**PF3D7_0627300 RING-type E3 ubiquitin transferase in Plasmodium falciparum [C6KTA9]**

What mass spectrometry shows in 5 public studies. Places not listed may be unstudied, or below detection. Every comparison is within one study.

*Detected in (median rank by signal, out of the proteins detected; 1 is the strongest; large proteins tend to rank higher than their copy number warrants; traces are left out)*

* cultured cells (Plasmodium falciparum with Homo sapiens)  rank 1300 of 2500 (1 study)
* gametocytes  rank 1700 of 4300 (1 study)
* cultured cells  rank 1900 of 3800 (2 studies, 1800 to 2100)
* asexual blood stage (Plasmodium falciparum with Homo sapiens)  rank 2500 of 5900 (1 study)

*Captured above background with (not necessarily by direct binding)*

* rapalog-induced miniTurbo recruitment to PfVAP vs no rapalog [streptavidin pull-downs from Plasmodium falciparum 3D7 blood-stage parasites expressing 2xFKBP-PfVAP and FRB-miniTurbo]: 2.7x (n=3)